## NCU16676 Uncharacterized protein, Neurospora crassa

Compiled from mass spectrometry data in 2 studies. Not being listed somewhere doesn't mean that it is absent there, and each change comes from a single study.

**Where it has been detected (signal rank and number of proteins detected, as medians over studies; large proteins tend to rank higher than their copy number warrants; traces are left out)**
• conidia [rank 2100 of 3600 (1 study)]
• cultured cells [rank 1900 of 2800 (1 study)]
• mycelium [rank 2200 of 3600 (1 study)]